LOC100800454 50S ribosomal protein L12, chloroplastic, Glycine max [I1LPI1]

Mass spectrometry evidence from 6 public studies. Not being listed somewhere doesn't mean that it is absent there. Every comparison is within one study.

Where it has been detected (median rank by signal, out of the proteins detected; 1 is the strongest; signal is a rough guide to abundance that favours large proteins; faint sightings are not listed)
- leaf | no. 210 of 1900 (3 studies, 190 to 650)
- leaf (Glycine max with Tetranychus urticae) | no. 180 of 840 (1 study)
- seed | no. 430 of 3500 (1 study)
- alternative protein food | no. 530 of 4300 (1 study)
- tofu | no. 620 of 1300 (1 study)
- miso (microbial community with Glycine max) | no. 720 of 1200 (1 study)
- tempeh (microbial community with Glycine max) | no. 710 of 1100 (1 study)